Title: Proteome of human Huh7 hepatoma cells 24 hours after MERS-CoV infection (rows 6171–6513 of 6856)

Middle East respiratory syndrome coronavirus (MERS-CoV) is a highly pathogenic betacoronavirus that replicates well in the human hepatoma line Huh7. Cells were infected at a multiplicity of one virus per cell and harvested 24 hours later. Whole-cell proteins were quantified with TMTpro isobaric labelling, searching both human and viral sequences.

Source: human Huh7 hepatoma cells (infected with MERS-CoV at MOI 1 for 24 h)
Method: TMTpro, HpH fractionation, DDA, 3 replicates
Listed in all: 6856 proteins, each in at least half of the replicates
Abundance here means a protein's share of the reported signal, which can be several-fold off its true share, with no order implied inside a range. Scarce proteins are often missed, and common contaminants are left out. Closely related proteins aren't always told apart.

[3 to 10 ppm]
Phosphatidylcholine translocator ABCB4 (ABCB4); ATP-binding cassette sub-family C member 6 (ABCC6); Protein ABHD13 (ABHD13); Alpha/beta hydrolase domain-containing protein 17A (ABHD17A); Acyl-CoA-binding domain-containing protein 6 (ACBD6); Alpha-actinin-3 (ACTN3); Actin-related protein 3B (ACTR3B); Acylphosphatase-2 (ACYP2); Zinc finger protein AEBP2 (AEBP2); Anaphase-promoting complex subunit 10 (ANAPC10); Ankyrin-1 (ANK1); Ankyrin repeat domain-containing protein 13A (ANKRD13A); Ankyrin repeat domain-containing protein 27 (ANKRD27); Serine/threonine-protein phosphatase 6 regulatory ankyrin repeat subunit B (ANKRD44); Ankyrin repeat and SAM domain-containing protein 4B (ANKS4B).
Amyloid beta precursor protein binding family B member 1 (APBB1); Gamma-secretase subunit APH-1A (APH1A); Rho GTPase-activating protein 11A (ARHGAP11A); ADP-ribosylation factor-like protein 13B (ARL13B); ADP-ribosylation factor-like protein 2-binding protein (ARL2BP); Aryl hydrocarbon receptor nuclear translocator (ARNT); Neutral ceramidase (ASAH2); ASNSD1 upstream open reading frame protein (ASDURF); Putative Polycomb group protein ASXL2 (ASXL2); Autophagy-related protein 2 homolog B (ATG2B); Copper-transporting ATPase 1 (ATP7A); Zinc-alpha-2-glycoprotein (AZGP1); UDP-GalNAc:beta-1,3-N-acetylgalactosaminyltransferase 1 (B3GALNT1); Transcription regulator protein BACH1 (BACH1); Bcl-2 homologous antagonist/killer (BAK1).
BCLAF1 and THRAP3 family member 3 (BCLAF3); Betaine--homocysteine S-methyltransferase 1 (BHMT); BPI fold-containing family B member 1 (BPIFB1); Uncharacterized protein C15orf39 (C15orf39); UPF0711 protein C18orf21 (C18orf21); Uncharacterized protein C1orf198 (C1orf198); Uncharacterized protein C1orf21 (C1orf21); Protein C1orf43 (C1orf43); C2 domain-containing protein 2 (C2CD2); C4b-binding protein alpha chain (C4BPA); UPF0489 protein C5orf22 (C5orf22); Carbonic anhydrase 5B, mitochondrial (CA5B); Calcium-binding protein 39-like (CAB39L); Guided entry of tail-anchored proteins factor CAMLG (CAMLG); N-acetylneuraminate (7)9-O-acetyltransferase (CASD1).
Coiled-coil domain-containing protein 77 (CCDC77); CD302 antigen (CD302); M-phase inducer phosphatase 3 (CDC25C); Anaphase-promoting complex subunit CDC26 (CDC26); CDC42 small effector protein 2 (CDC42SE2); Cyclin-dependent kinase 17 (CDK17); Cerebellar degeneration-related protein 2 (CDR2); Centromere protein H (CENPH); Complement factor B (CFB); Chromodomain-helicase-DNA-binding protein 9 (CHD9); Carbohydrate sulfotransferase 12 (CHST12); Chromosome transmission fidelity protein 8 homolog (CHTF8); Cytosolic iron-sulfur assembly component 2B (CIAO2B); H(+)/Cl(-) exchange transporter 6 (CLCN6); Protein CLEC16A (CLEC16A).
Dual specificity protein kinase CLK2 (CLK2); Ceroid-lipofuscinosis neuronal protein 6 (CLN6); Claspin (CLSPN); CKLF-like MARVEL transmembrane domain-containing protein 4 (CMTM4); CCR4-NOT transcription complex subunit 6-like (CNOT6L); Collagen alpha-1(VI) chain (COL6A1); Coordinator of PRMT5 and differentiation stimulator (COPRS); Carboxypeptidase N subunit 2 (CPN2); CREB-regulated transcription coactivator 2 (CRTC2); Casein kinase I isoform epsilon (CSNK1E); Casein kinase I isoform gamma-3 (CSNK1G3); Fractalkine (CX3CL1); Lysosomal membrane ascorbate-dependent ferrireductase CYB561A3 (CYB561A3); Cytohesin-2 (CYTH2); Disabled homolog 2-interacting protein (DAB2IP).
DDB1- and CUL4-associated factor 4-like protein 2 (DCAF4L2); D-glutamate cyclase, mitochondrial (DGLUCY); Dixin (DIXDC1); Disks large homolog 4 (DLG4); Disks large homolog 5 (DLG5); Homeobox protein DLX-1 (DLX1); DnaJ homolog subfamily C member 15 (DNAJC15); Docking protein 1 (DOK1); Protein downstream neighbor of Son (DONSON); 2-(3-amino-3-carboxypropyl)histidine synthase subunit 1 (DPH1); Dipeptidyl peptidase 8 (DPP8); D-aminoacyl-tRNA deacylase 2 (DTD2); EF-hand domain-containing protein D1 (EFHD1); Ephrin-A1 (EFNA1); ETS-related transcription factor Elf-2 (ELF2).
BRCA2-interacting transcriptional repressor EMSY (EMSY); Mitochondrial enolase superfamily member 1 (ENOSF1); Exostosin-like 3 (EXTL3); Constitutive coactivator of PPAR-gamma-like protein 2 (FAM120C); Protein FAM171A2 (FAM171A2); Protein FAM193A (FAM193A); Protein FAM50B (FAM50B); Protein FAM89A (FAM89A); FAST kinase domain-containing protein 1, mitochondrial (FASTKD1); FAST kinase domain-containing protein 3, mitochondrial (FASTKD3); Protocadherin Fat 1 (FAT1); F-box only protein 17 (FBXO17); F-box only protein 4 (FBXO4); F-box only protein 9 (FBXO9); FGFR1 oncogene partner 2 (FGFR1OP2).
Fibroblast growth factor receptor-like 1 (FGFRL1); FHF complex subunit HOOK-interacting protein 1B (FHIP1B); FHF complex subunit HOOK interacting protein 2A (FHIP2A); Protein farnesyltransferase subunit beta (FNTB); Hepatocyte nuclear factor 3-alpha (FOXA1); Fibroblast growth factor receptor substrate 2 (FRS2); Polypeptide N-acetylgalactosaminyltransferase 10 (GALNT10); Guanylate-binding protein 1 (GBP1); Lysophospholipase D GDPD3 (GDPD3); GRAM domain-containing protein 4 (GRAMD4); Grainyhead-like protein 1 homolog (GRHL1); Eukaryotic peptide chain release factor GTP-binding subunit ERF3B (GSPT2); Glutathione S-transferase Mu 1 (GSTM1); Host cell factor 2 (HCFC2); Histone deacetylase 8 (HDAC8).
5'-deoxynucleotidase HDDC2 (HDDC2); Hematopoietically-expressed homeobox protein HHEX (HHEX); Protein Hikeshi (HIKESHI); Abasic site processing protein HMCES (HMCES); HMG domain-containing protein 4 (HMGXB4); 3 beta-hydroxysteroid dehydrogenase type 7 (HSD3B7); Heat shock 70 kDa protein 6 (HSPA6); Inhibitor of Bruton tyrosine kinase (IBTK); Interferon-induced transmembrane protein 3 (IFITM3); Interferon-related developmental regulator 2 (IFRD2); Intraflagellar transport protein 122 homolog (IFT122); Intraflagellar transport protein 81 homolog (IFT81); Innate immunity activator protein (INAVA); Protein JTB (JTB); Transcription factor JunD (JUND).
Kalirin (KALRN); Kelch repeat and BTB domain-containing protein 2 (KBTBD2); Protein KHNYN (KHNYN); Putative monooxygenase p33MONOX (KIAA1191); Ragulator complex protein LAMTOR2 (LAMTOR2); Probable D-lactate dehydrogenase, mitochondrial (LDHD); LHFPL tetraspan subfamily member 2 protein (LHFPL2); G-protein coupled receptor-associated protein LMBRD2 (LMBRD2); Lipase maturation factor 1 (LMF1); Low-density lipoprotein receptor-related protein 5 (LRP5); LysM and putative peptidoglycan-binding domain-containing protein 3 (LYSMD3); Leucine-zipper-like transcriptional regulator 1 (LZTR1); Leucine zipper putative tumor suppressor 3 (LZTS3); MAP kinase-activating death domain protein (MADD); Mitogen-activated protein kinase 4 (MAPK4).
Methyl-CpG-binding domain protein 2 (MBD2); Methyl-CpG-binding domain protein 6 (MBD6); Membrane-bound transcription factor site-1 protease (MBTPS1); Induced myeloid leukemia cell differentiation protein Mcl-1 (MCL1); MAPK regulated corepressor interacting protein 2 (MCRIP2); Protein-L-histidine N-pros-methyltransferase (METTL9); Microfibril-associated glycoprotein 3 (MFAP3); Protein MIS12 homolog (MIS12); Max-like protein X (MLX); Max-binding protein MNT (MNT); Vacuolar fusion protein MON1 homolog B (MON1B); MORC family CW-type zinc finger protein 3 (MORC3); Motile sperm domain-containing protein 1 (MOSPD1); Mpv17-like protein 2 (MPV17L2); Large ribosomal subunit protein bL34m (MRPL34).
Male-specific lethal 1 homolog (MSL1); Cytochrome b (MT-CYB); NADH-ubiquinone oxidoreductase chain 4 (MT-ND4); Transcription termination factor 1, mitochondrial (MTERF1); Phosphatidylinositol-3,5-bisphosphate 3-phosphatase MTMR2 (MTMR2); Phosphatidylinositol-3,5-bisphosphate 3-phosphatase MTMR3 (MTMR3); Peptide chain release factor 1, mitochondrial (MTRF1); Myelin regulatory factor (MYRF); Alpha-N-acetylgalactosaminidase (NAGA); Arylamine N-acetyltransferase 1 (NAT1); NADH dehydrogenase [ubiquinone] 1 alpha subcomplex subunit 3 (NDUFA3); Serine/threonine-protein kinase Nek4 (NEK4); Neuralized-like protein 4 (NEURL4); NF-kappa-B inhibitor beta (NFKBIB); Neugrin (NGRN).
NF-kappa-B-activating protein (NKAP); Carboxyl-terminal PDZ ligand of neuronal nitric oxide synthase protein (NOS1AP); Ribosyldihydronicotinamide dehydrogenase [quinone] (NQO2); Nuclear receptor subfamily 2 group C member 1 (NR2C1); Nuclear receptor-binding factor 2 (NRBF2); Neuronal cell adhesion molecule (NRCAM); Non-structural maintenance of chromosomes element 4 homolog A (NSMCE4A); Endonuclease III-like protein 1 (NTHL1); Dehydrodolichyl diphosphate synthase complex subunit NUS1 (NUS1); NTF2-related export protein 2 (NXT2); Out at first protein homolog (OAF); ORC ubiquitin ligase 1 (OBI1); Overexpressed in colon carcinoma 1 protein (OCC1); Metalloendopeptidase OMA1, mitochondrial (OMA1); ORM1-like protein 2 (ORMDL2).
Oncostatin-M-specific receptor subunit beta (OSMR); OTU domain-containing protein 5 (OTUD5); Esterase OVCA2 (OVCA2); Oxidation resistance protein 1 (OXR1); PPP2R1A-PPP2R2A-interacting phosphatase regulator 1 (PABIR1); Pantothenate kinase 2, mitochondrial (PANK2); Beta-parvin (PARVB); Protocadherin beta-5 (PCDHB5); Protocadherin gamma-A10 (PCDHGA10); Protocadherin gamma-B5 (PCDHGB5); Phosducin-like protein (PDCL); Retinal rod rhodopsin-sensitive cGMP 3',5'-cyclic phosphodiesterase subunit delta (PDE6D); PDZ and LIM domain protein 2 (PDLIM2); PDZ and LIM domain protein 3 (PDLIM3); [Pyruvate dehydrogenase [acetyl-transferring]]-phosphatase 1, mitochondrial (PDP1).
Pancreas/duodenum homeobox protein 1 (PDX1); Probable phosphoglycerate mutase 4 (PGAM4); Glucose 1,6-bisphosphate synthase (PGM2L1); Plasmolipin (PLLP); PMS1 protein homolog 1 (PMS1); Pogo transposable element with KRAB domain (POGK); DNA-directed RNA polymerase II subunit RPB4 (POLR2D); DNA-directed RNA polymerases I, II, and III subunit RPABC5 (POLR2L); DNA-directed RNA polymerase II subunit GRINL1A (POLR2M); DNA-directed RNA polymerase III subunit RPC10 (POLR3K); Protein O-linked-mannose beta-1,4-N-acetylglucosaminyltransferase 2 (POMGNT2); Liprin-alpha-4 (PPFIA4); Peptidyl-prolyl cis-trans isomerase A-like 4H (PPIAL4H); 5'-AMP-activated protein kinase catalytic subunit alpha-2 (PRKAA2); 5'-AMP-activated protein kinase subunit beta-2 (PRKAB2).
Protein arginine N-methyltransferase 9 (PRMT9); Tyrosine-protein phosphatase non-receptor type 6 (PTPN6); Receptor-type tyrosine-protein phosphatase delta (PTPRD); Receptor-type tyrosine-protein phosphatase mu (PTPRM); PWWP domain-containing protein 2A (PWWP2A); PWWP domain-containing DNA repair factor 3A (PWWP3A); Rab11 family-interacting protein 4 (RAB11FIP4); Ras-related protein Rab-3C (RAB3C); Ras-related C3 botulinum toxin substrate 3 (RAC3); Ras-related protein Rap-2a (RAP2A); Ras GTPase-activating protein 4B (RASA4B); Ras association domain-containing protein 8 (RASSF8); RanBP-type and C3HC4-type zinc finger-containing protein 1 (RBCK1); RCC1 domain-containing protein 1 (RCCD1); CAAX prenyl protease 2 (RCE1).
ATP-dependent DNA helicase Q4 (RECQL4); Arginine-glutamic acid dipeptide repeats protein (RERE); Ral guanine nucleotide dissociation stimulator-like 2 (RGL2); Regulator of G-protein signaling 19 (RGS19); Rho-related GTP-binding protein RhoC (RHOC); E3 ubiquitin-protein ligase RNF168 (RNF168); RPA-interacting protein (RPAIN); Ribosomal protein eL22-like (RPL22L1); RNA polymerase I-specific transcription initiation factor RRN3 (RRN3); Protein S100-A16 (S100A16); Histone deacetylase complex subunit SAP30 (SAP30); Spindle assembly abnormal protein 6 homolog (SASS6); Protein SCAI (SCAI); Selenoprotein M (SELENOM); Sentrin-specific protease 2 (SENP2).
Corticosteroid-binding globulin (SERPINA6); Phosphatidylcholine:ceramide cholinephosphotransferase 1 (SGMS1); Sharpin (SHARPIN); Sucrase-isomaltase, intestinal (SI); NAD-dependent protein deacetylase sirtuin-2 (SIRT2); Spindle and kinetochore-associated protein 3 (SKA3); Ski-like protein (SKIL); Solute carrier family 22 member 3 (SLC22A3); Solute carrier family 2, facilitated glucose transporter member 4 (SLC2A4); Nucleotide sugar transporter SLC35D2 (SLC35D2); Sodium-coupled neutral amino acid transporter 4 (SLC38A4); Zinc transporter ZIP1 (SLC39A1); Choline transporter-like protein 2 (SLC44A2); Solute carrier family 49 member 4 (SLC49A4); Organic solute transporter subunit alpha (SLC51A).
Y+L amino acid transporter 2 (SLC7A6); Solute carrier organic anion transporter family member 1B3 (SLCO1B3); Solute carrier organic anion transporter family member 2B1 (SLCO2B1); Mothers against decapentaplegic homolog 1 (SMAD1); Mothers against decapentaplegic homolog 5 (SMAD5); SWI/SNF-related matrix-associated actin-dependent regulator of chromatin subfamily A member 2 (SMARCA2); snRNA-activating protein complex subunit 2 (SNAPC2); Transcription factor Sp1 (SP1); Nuclear body protein SP140-like protein (SP140L); Serine/arginine-rich splicing factor 12 (SRSF12); Sulfiredoxin-1 (SRXN1); Single-stranded DNA-binding protein 3 (SSBP3); Protein phosphatase Slingshot homolog 2 (SSH2); CMP-N-acetylneuraminate-beta-galactosamide-alpha-2,3-sialyltransferase 1 (ST3GAL1); Serine/threonine-protein kinase 16 (STK16).
Stathmin-2 (STMN2); STE20-related kinase adapter protein alpha (STRADA); Syntaxin-2 (STX2); Suppressor of fused homolog (SUFU); Transcription initiation factor TFIID subunit 8 (TAF8); Transcription initiation factor TFIID subunit 9 (TAF9); Threonine aspartase 1 (TASP1); Testis development-related protein (TDRP); Transcriptional enhancer factor TEF-1 (TEAD1); Transcriptional enhancer factor TEF-5 (TEAD3); Poly(A) RNA polymerase GLD2 (TENT2); Calcineurin B homologous protein 3 (TESC); Transferrin receptor protein 2 (TFR2); Trimethylguanosine synthase (TGS1); Transmembrane protein 106C (TMEM106C).
Complex I assembly factor TMEM126B, mitochondrial (TMEM126B); Transmembrane protein 39A (TMEM39A); Transmembrane protein 53 (TMEM53); Transmembrane protein 82 (TMEM82); Tumor necrosis factor alpha-induced protein 8-like protein 1 (TNFAIP8L1); Tensin-1 (TNS1); Torsin-3A (TOR3A); Two pore channel protein 1 (TPCN1); Two pore channel protein 2 (TPCN2); Trafficking protein particle complex subunit 11 (TRAPPC11); Tuberin (TSC2); Tetraspanin-9 (TSPAN9); Serine/threonine-protein kinase ULK1 (ULK1); RING finger protein unkempt homolog (UNK); Up-regulator of cell proliferation (URGCP).
Upstream stimulatory factor 1 (USF1); UV-stimulated scaffold protein A (UVSSA); Intermembrane lipid transfer protein VPS13B (VPS13B); WD repeat-containing protein 41 (WDR41); WD repeat domain phosphoinositide-interacting protein 3 (WDR45B); WD repeat-containing protein 7 (WDR7); WD and tetratricopeptide repeats protein 1 (WDTC1); E3 ubiquitin-protein ligase XIAP (XIAP); Zinc finger and BTB domain-containing protein 21 (ZBTB21); Zinc finger and BTB domain-containing protein 43 (ZBTB43); Zinc finger and BTB domain-containing protein 48 (ZBTB48); Palmitoyltransferase ZDHHC6 (ZDHHC6); Zinc finger homeobox protein 3 (ZFHX3); Zinc finger Y-chromosomal protein (ZFY); Zinc finger FYVE domain-containing protein 1 (ZFYVE1).
Zinc finger protein with KRAB and SCAN domains 4 (ZKSCAN4); Zinc finger MIZ domain-containing protein 1 (ZMIZ1); Zinc finger protein 177 (ZNF177); Zinc finger protein 219 (ZNF219); Zinc finger protein 417 (ZNF417); Zinc finger protein 552 (ZNF552); Zinc finger protein 618 (ZNF618); Zinc finger protein 670 (ZNF670); Zinc finger protein 672 (ZNF672); Zinc finger protein 689 (ZNF689); Zinc finger protein 770 (ZNF770); Zinc finger protein 777 (ZNF777); Zinc finger SWIM domain-containing protein 8 (ZSWIM8).